== TG 14:0_18:1_20:4 ==

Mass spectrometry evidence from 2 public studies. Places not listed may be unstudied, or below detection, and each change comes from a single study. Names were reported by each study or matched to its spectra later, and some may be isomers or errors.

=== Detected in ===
- HCT116 spheroids (Homo sapiens)  1 study
- HT-29 spheroids (Homo sapiens)  1 study
- MIA PaCa-2 cells (Homo sapiens)  1 study
- PANC-1 cells (Homo sapiens)  1 study